# Neurospora crassa Eukaryotic translation initiation factor 6 (tif-6)

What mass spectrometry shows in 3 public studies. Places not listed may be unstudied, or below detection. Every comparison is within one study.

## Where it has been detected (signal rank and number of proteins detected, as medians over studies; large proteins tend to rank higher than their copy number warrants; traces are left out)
conidia | no. 930 of 3600 (1 study)
cultured cells | no. 940 of 3200 (2 studies, 890 to 990)
mycelium | no. 1200 of 3600 (1 study)